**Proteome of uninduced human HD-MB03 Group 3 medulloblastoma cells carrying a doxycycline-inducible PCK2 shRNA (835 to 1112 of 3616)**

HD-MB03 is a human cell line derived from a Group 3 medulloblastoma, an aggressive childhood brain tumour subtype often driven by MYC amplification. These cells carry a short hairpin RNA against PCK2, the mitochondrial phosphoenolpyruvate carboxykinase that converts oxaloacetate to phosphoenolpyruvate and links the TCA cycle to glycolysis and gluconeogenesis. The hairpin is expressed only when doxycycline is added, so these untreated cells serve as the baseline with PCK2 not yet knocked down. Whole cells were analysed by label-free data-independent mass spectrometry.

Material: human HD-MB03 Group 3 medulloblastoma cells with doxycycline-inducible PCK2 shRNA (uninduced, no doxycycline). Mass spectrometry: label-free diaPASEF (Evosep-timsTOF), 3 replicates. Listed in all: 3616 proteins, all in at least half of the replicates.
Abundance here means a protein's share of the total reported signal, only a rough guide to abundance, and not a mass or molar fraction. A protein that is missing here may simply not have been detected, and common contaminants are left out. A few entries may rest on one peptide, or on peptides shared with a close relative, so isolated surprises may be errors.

Rank	Symbol	Protein name	Share (ppm)	Found in
835	MRPL45	Large ribosomal subunit protein mL45	240	3/3
836	NDUFA4	Cytochrome c oxidase subunit NDUFA4	240	3/3
837	UBXN1	UBX domain-containing protein 1	240	3/3
838	USP5	Ubiquitin carboxyl-terminal hydrolase 5	240	3/3
839	DAP3	Small ribosomal subunit protein mS29	230	3/3
840	CDK9	Cyclin-dependent kinase 9	230	3/3
841	ARPC5	Actin-related protein 2/3 complex subunit 5	230	3/3
842	NHERF1	Na(+)/H(+) exchange regulatory cofactor NHE-RF1	230	3/3
843	RABL6	Rab-like protein 6	230	3/3
844	NAA50	N-alpha-acetyltransferase 50	230	3/3
845	EIF1B/EIF1	Eukaryotic translation initiation factor 1b	230	3/3
846	CLIC1	Chloride intracellular channel protein 1	230	3/3
847	PPT1	Palmitoyl-protein thioesterase 1	230	3/3
848	MTHFD2	Bifunctional methylenetetrahydrofolate dehydrogenase/cyclohydrolase, mitochondrial	230	3/3
849	DYNC1I2	Cytoplasmic dynein 1 intermediate chain 2	230	3/3
850	PDXDC1	Pyridoxal-dependent decarboxylase domain-containing protein 1	230	3/3
851	USP14	Ubiquitin carboxyl-terminal hydrolase 14	230	3/3
852	NUP214	Nuclear pore complex protein Nup214	230	3/3
853	AIMP1	Aminoacyl tRNA synthase complex-interacting multifunctional protein 1	230	3/3
854	CNN3	Calponin-3	230	3/3
855	SH3BGRL3	SH3 domain-binding glutamic acid-rich-like protein 3	230	3/3
856	SPCS2	Signal peptidase complex subunit 2	230	3/3
857	PFKP	ATP-dependent 6-phosphofructokinase, platelet type	230	3/3
858	RRP12	RRP12-like protein	230	3/3
859	U2SURP	U2 snRNP-associated SURP motif-containing protein	230	3/3
860	MRPS22	Small ribosomal subunit protein mS22	230	3/3
861	RPL14	Large ribosomal subunit protein eL14	230	3/3
862	GEMIN5	Gem-associated protein 5	230	3/3
863	RRBP1	Ribosome-binding protein 1	230	3/3
864	CCAR2	Cell cycle and apoptosis regulator protein 2	230	3/3
865	TBCD	Tubulin-specific chaperone D	230	3/3
866	PFN2	Profilin-2	230	3/3
867	PAK2	Serine/threonine-protein kinase PAK 2	230	3/3
868	OCIAD1	OCIA domain-containing protein 1	230	3/3
869	FDXR	NADPH:adrenodoxin oxidoreductase, mitochondrial	230	3/3
870	HLA-A	HLA class I histocompatibility antigen, A alpha chain	230	3/3
871	PSMD12	26S proteasome non-ATPase regulatory subunit 12	230	3/3
872	ACTR1A	Alpha-centractin	230	3/3
873	ATF7IP	Activating transcription factor 7-interacting protein 1	230	3/3
874	AK3	GTP:AMP phosphotransferase AK3, mitochondrial	230	3/3
875	PSME3	Proteasome activator complex subunit 3	230	3/3
876	MRPL28	Large ribosomal subunit protein bL28m	230	3/3
877	COPB2	Coatomer subunit beta'	230	3/3
878	HSPA4L	Heat shock 70 kDa protein 4L	230	3/3
879	SZT2	KICSTOR complex protein SZT2	230	3/3
880	ELOC	Elongin-C	220	3/3
881	ANXA1	Annexin A1	220	3/3
882	MTPN	Myotrophin	220	3/3
883	DYNLRB1	Dynein light chain roadblock-type 1	220	3/3
884	FARSB	Phenylalanine--tRNA ligase beta subunit	220	3/3
885	ELAC2	Zinc phosphodiesterase ELAC protein 2	220	3/3
886	MRPS27	Small ribosomal subunit protein mS27	220	3/3
887	DOCK9	Dedicator of cytokinesis protein 9	220	3/3
888	PLCH1	1-phosphatidylinositol 4,5-bisphosphate phosphodiesterase eta-1	220	3/3
889	SCCPDH	Saccharopine dehydrogenase-like oxidoreductase	220	3/3
890	MTDH	Protein LYRIC	220	3/3
891	ARPC1A	Actin-related protein 2/3 complex subunit 1A	220	3/3
892	LASP1	LIM and SH3 domain protein 1	220	3/3
893	NAA10	N-alpha-acetyltransferase 10	220	3/3
894	HNRNPF	Heterogeneous nuclear ribonucleoprotein F	220	3/3
895	H1-5	Histone H1.5	220	2/3
896	RBBP9	Serine hydrolase RBBP9	220	3/3
897	PCK2	Phosphoenolpyruvate carboxykinase [GTP], mitochondrial	220	3/3
898	PLEKHA5	Pleckstrin homology domain-containing family A member 5	220	3/3
899	MTA2	Metastasis-associated protein MTA2	220	3/3
900	STRAP	Serine-threonine kinase receptor-associated protein	220	3/3
901	PSME1	Proteasome activator complex subunit 1	220	3/3
902	ABCF1	ATP-binding cassette sub-family F member 1	220	3/3
903	UBTF	Nucleolar transcription factor 1	220	3/3
904	PPWD1	Peptidylprolyl isomerase domain and WD repeat-containing protein 1	220	3/3
905	NLN	Neurolysin, mitochondrial	220	3/3
906	NDUFS7	NADH dehydrogenase [ubiquinone] iron-sulfur protein 7, mitochondrial	220	3/3
907	PUF60	Poly(U)-binding-splicing factor PUF60	220	3/3
908	PTPN13	Tyrosine-protein phosphatase non-receptor type 13	220	3/3
909	USP9X	Ubiquitin carboxyl-terminal hydrolase 9X	220	3/3
910	MCM3	DNA replication licensing factor MCM3	220	3/3
911	EIF3I	Eukaryotic translation initiation factor 3 subunit I	220	3/3
912	PSME2	Proteasome activator complex subunit 2	220	3/3
913	ELAVL1	ELAV-like protein 1	220	3/3
914	FKBP3	Peptidyl-prolyl cis-trans isomerase FKBP3	220	3/3
915	PHKA2	Phosphorylase b kinase regulatory subunit alpha, liver isoform	220	3/3
916	MAGT1	Dolichyl-diphosphooligosaccharide--protein glycosyltransferase subunit MAGT1	220	3/3
917	RAB1B	Ras-related protein Rab-1B	220	3/3
918	ARHGEF2	Rho guanine nucleotide exchange factor 2	220	3/3
919	RPL21	Large ribosomal subunit protein eL21	220	3/3
920	PNN	Pinin	220	3/3
921	NHP2	H/ACA ribonucleoprotein complex subunit 2	220	3/3
922	MYG1	MYG1 exonuclease	220	3/3
923	PSMD2	26S proteasome non-ATPase regulatory subunit 2	220	3/3
924	KLC2	Kinesin light chain 2	220	3/3
925	SEPTIN9	Septin-9	210	3/3
926	PSMB5	Proteasome subunit beta type-5	210	3/3
927	GNB1	Guanine nucleotide-binding protein G(I)/G(S)/G(T) subunit beta-1	210	3/3
928	PSMD1	26S proteasome non-ATPase regulatory subunit 1	210	3/3
929	CPSF7	Cleavage and polyadenylation specificity factor subunit 7	210	3/3
930	CARHSP1	Calcium-regulated heat-stable protein 1	210	3/3
931	CHAMP1	Chromosome alignment-maintaining phosphoprotein 1	210	3/3
932	SEC11A	Signal peptidase complex catalytic subunit SEC11A	210	3/3
933	AHCTF1	Protein ELYS	210	3/3
934	KPNA3	Importin subunit alpha-4	210	3/3
935	GFM1	Elongation factor G, mitochondrial	210	3/3
936	HDLBP	Vigilin	210	3/3
937	SMC1A	Structural maintenance of chromosomes protein 1A	210	3/3
938	WDR12	Ribosome biogenesis protein WDR12	210	3/3
939	U2AF2	Splicing factor U2AF 65 kDa subunit	210	3/3
940	MT-CO2	Cytochrome c oxidase subunit 2	210	3/3
941	XPO1	Exportin-1	210	3/3
942	ZEB1	Zinc finger E-box-binding homeobox 1	210	3/3
943	RPL32	Large ribosomal subunit protein eL32	210	3/3
944	TXNRD1	Thioredoxin reductase 1, cytoplasmic	210	3/3
945	GMPS	GMP synthase [glutamine-hydrolyzing]	210	3/3
946	CDC34	Ubiquitin-conjugating enzyme E2 R1	210	3/3
947	DNAJA2	DnaJ homolog subfamily A member 2	210	3/3
948	UGDH	UDP-glucose 6-dehydrogenase	210	3/3
949	NOP2	28S rRNA (cytosine(4447)-C(5))-methyltransferase	210	3/3
950	RPL24	Large ribosomal subunit protein eL24	210	3/3
951	CSTF2	Cleavage stimulation factor subunit 2	210	3/3
952	EIF3J	Eukaryotic translation initiation factor 3 subunit J	210	3/3
953	BUB3	Mitotic checkpoint protein BUB3	210	3/3
954	CUL4A	Cullin-4A	210	3/3
955	NUMA1	Nuclear mitotic apparatus protein 1	210	3/3
956	TXNDC5	Thioredoxin domain-containing protein 5	210	3/3
957	PSMD13	26S proteasome non-ATPase regulatory subunit 13	210	3/3
958	SUB1	Activated RNA polymerase II transcriptional coactivator p15	210	3/3
959	SMC3	Structural maintenance of chromosomes protein 3	210	3/3
960	ORMDL3	ORM1-like protein 3	210	3/3
961	FUBP3	Far upstream element-binding protein 3	210	3/3
962	NDUFA9	NADH dehydrogenase [ubiquinone] 1 alpha subcomplex subunit 9, mitochondrial	210	3/3
963	PPP2CB	Serine/threonine-protein phosphatase 2A catalytic subunit beta isoform	210	3/3
964	PSMA4	Proteasome subunit alpha type-4	210	3/3
965	DBN1	Drebrin	210	3/3
966	ISOC1	Isochorismatase domain-containing protein 1	210	3/3
967	PRPF6	Pre-mRNA-processing factor 6	210	3/3
968	CHTF18	Chromosome transmission fidelity protein 18 homolog	210	2/3
969	ERO1A	ERO1-like protein alpha	200	3/3
970	TPP2	Tripeptidyl-peptidase 2	200	3/3
971	RPS29	Small ribosomal subunit protein uS14	200	2/3
972	DNMT1	DNA (cytosine-5)-methyltransferase 1	200	3/3
973	MRPL50	Large ribosomal subunit protein mL50	200	3/3
974	ZC3H13	Zinc finger CCCH domain-containing protein 13	200	3/3
975	SLC12A2	Solute carrier family 12 member 2	200	3/3
976	PRRC2A	Protein PRRC2A	200	3/3
977	SDHA	Succinate dehydrogenase [ubiquinone] flavoprotein subunit, mitochondrial	200	3/3
978	DAD1	Dolichyl-diphosphooligosaccharide--protein glycosyltransferase subunit DAD1	200	3/3
979	SRSF5	Serine/arginine-rich splicing factor 5	200	3/3
980	CUL9	Cullin-9	200	3/3
981	EIF3F	Eukaryotic translation initiation factor 3 subunit F	200	3/3
982	ACADM	Medium-chain specific acyl-CoA dehydrogenase, mitochondrial	200	3/3
983	NOMO3/NOMO2	BOS complex subunit NOMO3	200	3/3
984	NQO1	NAD(P)H dehydrogenase [quinone] 1	200	3/3
985	BAG6	Large proline-rich protein BAG6	200	3/3
986	CKAP5	Cytoskeleton-associated protein 5	200	3/3
987	PFDN5	Prefoldin subunit 5	200	3/3
988	ETFA	Electron transfer flavoprotein subunit alpha, mitochondrial	200	3/3
989	IPO4	Importin-4	200	3/3
990	RAB10	Ras-related protein Rab-10	200	3/3
991	EIF2B3	Translation initiation factor eIF2B subunit gamma	200	3/3
992	FLT4	Vascular endothelial growth factor receptor 3	200	3/3
993	DDX27	Probable ATP-dependent RNA helicase DDX27	200	3/3
994	EIF3E	Eukaryotic translation initiation factor 3 subunit E	200	3/3
995	SKP1	S-phase kinase-associated protein 1	200	2/3
996	DUT	Deoxyuridine 5'-triphosphate nucleotidohydrolase, mitochondrial	200	3/3
997	FOXK1	Forkhead box protein K1	200	3/3
998	LONP1	Lon protease homolog, mitochondrial	200	3/3
999	PTPN11	Tyrosine-protein phosphatase non-receptor type 11	200	3/3
1000	EMD	Emerin	200	3/3
1001	AHSA1	Activator of 90 kDa heat shock protein ATPase homolog 1	200	3/3
1002	VPS35	Vacuolar protein sorting-associated protein 35	200	3/3
1003	SEPTIN11	Septin-11	200	3/3
1004	SRRT	Serrate RNA effector molecule homolog	200	3/3
1005	SRP68	Signal recognition particle subunit SRP68	200	3/3
1006	DIMT1	Dimethyladenosine transferase	200	3/3
1007	GTPBP4	GTP-binding protein 4	200	3/3
1008	RRM1	Ribonucleoside-diphosphate reductase large subunit	200	3/3
1009	PSMD7	26S proteasome non-ATPase regulatory subunit 7	200	3/3
1010	NUDCD1	NudC domain-containing protein 1	200	3/3
1011	OXSR1	Serine/threonine-protein kinase OSR1	200	3/3
1012	TM9SF4	Transmembrane 9 superfamily member 4	190	3/3
1013	BCCIP	BRCA2 and CDKN1A-interacting protein	190	3/3
1014	NIPSNAP2	Protein NipSnap homolog 2	190	3/3
1015	MAP2K1	Dual specificity mitogen-activated protein kinase kinase 1	190	3/3
1016	ACTN1	Alpha-actinin-1	190	3/3
1017	CDK11B	Cyclin-dependent kinase 11B	190	3/3
1018	SMARCA4	SWI/SNF-related matrix-associated actin-dependent regulator of chromatin subfamily A member 4	190	3/3
1019	KIF5B	Kinesin-1 heavy chain	190	3/3
1020	PCLAF	PCNA-associated factor	190	3/3
1021	ACTA2/ACTG2	Actin, aortic smooth muscle	190	3/3
1022	PSMA5	Proteasome subunit alpha type-5	190	3/3
1023	FTSJ3	pre-rRNA 2'-O-ribose RNA methyltransferase FTSJ3	190	3/3
1024	GNAS	Guanine nucleotide-binding protein G(s) subunit alpha isoforms short	190	3/3
1025	ERLIN1	Erlin-1	190	3/3
1026	UBE2V2	Ubiquitin-conjugating enzyme E2 variant 2	190	3/3
1027	PITHD1	PITH domain-containing protein 1	190	3/3
1028	GSPT1	Eukaryotic peptide chain release factor GTP-binding subunit ERF3A	190	3/3
1029	ATXN2L	Ataxin-2-like protein	190	3/3
1030	EIF4E	Eukaryotic translation initiation factor 4E	190	3/3
1031	ETF1	Eukaryotic peptide chain release factor subunit 1	190	3/3
1032	VTA1	Vacuolar protein sorting-associated protein VTA1 homolog	190	3/3
1033	CNDP2	Cytosolic non-specific dipeptidase	190	3/3
1034	TAGLN2	Transgelin-2	190	3/3
1035	NPLOC4	Nuclear protein localization protein 4 homolog	190	3/3
1036	PGM5	Phosphoglucomutase-like protein 5	190	3/3
1037	SGTA	Small glutamine-rich tetratricopeptide repeat-containing protein alpha	190	3/3
1038	PSMB4	Proteasome subunit beta type-4	190	3/3
1039	TCEA1	Transcription elongation factor A protein 1	190	3/3
1040	RBM47	RNA-binding protein 47	190	3/3
1041	EARS2	Nondiscriminating glutamyl-tRNA synthetase EARS2, mitochondrial	190	3/3
1042	SAMM50	Sorting and assembly machinery component 50 homolog	190	3/3
1043	EXOSC4	Exosome complex component RRP41	190	3/3
1044	NXF1	Nuclear RNA export factor 1	190	3/3
1045	PFDN6	Prefoldin subunit 6	190	3/3
1046	DPYSL2	Dihydropyrimidinase-related protein 2	190	3/3
1047	HSPA1L	Heat shock 70 kDa protein 1-like	190	3/3
1048	SLC25A13	Electrogenic aspartate/glutamate antiporter SLC25A13, mitochondrial	190	3/3
1049	NIPSNAP1	Protein NipSnap homolog 1	190	3/3
1050	UBR4	E3 ubiquitin-protein ligase UBR4	190	3/3
1051	CPD	Carboxypeptidase D	190	3/3
1052	BAG2	BAG family molecular chaperone regulator 2	190	3/3
1053	NDUFS2	NADH dehydrogenase [ubiquinone] iron-sulfur protein 2, mitochondrial	190	3/3
1054	LETM1	Mitochondrial proton/calcium exchanger protein	190	3/3
1055	FHIP2A	FHF complex subunit HOOK interacting protein 2A	190	3/3
1056	CERS6	Ceramide synthase 6	190	2/3
1057	SNU13	NHP2-like protein 1	190	3/3
1058	HEXB	Beta-hexosaminidase subunit beta	190	3/3
1059	PCMT1	Protein-L-isoaspartate(D-aspartate) O-methyltransferase	190	3/3
1060	NT5DC2	5'-nucleotidase domain-containing protein 2	190	3/3
1061	COPA	Coatomer subunit alpha	190	3/3
1062	NAE1	NEDD8-activating enzyme E1 regulatory subunit	190	3/3
1063	COL9A1	Collagen alpha-1(IX) chain	190	2/3
1064	POLR1A	DNA-directed RNA polymerase I subunit RPA1	190	3/3
1065	DCTN2	Dynactin subunit 2	190	3/3
1066	TMX1	Thioredoxin-related transmembrane protein 1	190	3/3
1067	TMEM43	Transmembrane protein 43	190	3/3
1068	ABHD14B	Putative protein-lysine deacylase ABHD14B	190	3/3
1069	CTNNA1	Catenin alpha-1	190	3/3
1070	VPS4A	Vacuolar protein sorting-associated protein 4A	190	3/3
1071	NUP37	Nucleoporin Nup37	190	3/3
1072	JPT2	Jupiter microtubule associated homolog 2	180	3/3
1073	SF3A1	Splicing factor 3A subunit 1	180	3/3
1074	IDE	Insulin-degrading enzyme	180	3/3
1075	MACF1	Microtubule-actin cross-linking factor 1, isoforms 1/2/3/4/5	180	3/3
1076	RPL28	Large ribosomal subunit protein eL28	180	3/3
1077	MAGI3	Membrane-associated guanylate kinase, WW and PDZ domain-containing protein 3	180	3/3
1078	TBL3	Transducin beta-like protein 3	180	3/3
1079	SLC1A5	Neutral amino acid transporter B(0)	180	3/3
1080	COTL1	Coactosin-like protein	180	3/3
1081	NDUFB3	NADH dehydrogenase [ubiquinone] 1 beta subcomplex subunit 3	180	3/3
1082	PKN2	Serine/threonine-protein kinase N2	180	3/3
1083	SNX12	Sorting nexin-12	180	3/3
1084	GLS	Glutaminase kidney isoform, mitochondrial	180	3/3
1085	ACOT7	Cytosolic acyl coenzyme A thioester hydrolase	180	3/3
1086	B3GAT3	Galactosylgalactosylxylosylprotein 3-beta-glucuronosyltransferase 3	180	3/3
1087	IGF2BP2	Insulin-like growth factor 2 mRNA-binding protein 2	180	3/3
1088	ELOB	Elongin-B	180	3/3
1089	TRMT112	Multifunctional methyltransferase subunit TRM112-like protein	180	3/3
1090	UFD1	Ubiquitin recognition factor in ER-associated degradation protein 1	180	3/3
1091	AK2	Adenylate kinase 2, mitochondrial	180	3/3
1092	PWP2	Periodic tryptophan protein 2 homolog	180	3/3
1093	AMPD2	AMP deaminase 2	180	3/3
1094	ARL6IP1	ADP-ribosylation factor-like protein 6-interacting protein 1	180	3/3
1095	DDT	D-dopachrome decarboxylase	180	3/3
1096	GPD2	Glycerol-3-phosphate dehydrogenase, mitochondrial	180	3/3
1097	MCM5	DNA replication licensing factor MCM5	180	3/3
1098	EFHD2	EF-hand domain-containing protein D2	180	3/3
1099	NDRG3	Protein NDRG3	180	3/3
1100	BLVRA	Biliverdin reductase A	180	3/3
1101	QDPR	Dihydropteridine reductase	180	3/3
1102	NELFA	Negative elongation factor A	180	3/3
1103	DDX23	Probable ATP-dependent RNA helicase DDX23	180	3/3
1104	MYL6	Myosin light polypeptide 6	180	3/3
1105	SIPA1L2	Signal-induced proliferation-associated 1-like protein 2	180	2/3
1106	BAG5	BAG family molecular chaperone regulator 5	180	3/3
1107	RRP15	RRP15-like protein	180	3/3
1108	EIF2A	Eukaryotic translation initiation factor 2A	180	3/3
1109	RANBP2	E3 SUMO-protein ligase RanBP2	180	3/3
1110	MRPL43	Large ribosomal subunit protein mL43	180	3/3
1111	ABCF2	ATP-binding cassette sub-family F member 2	180	3/3
1112	CARM1	Histone-arginine methyltransferase CARM1	180	3/3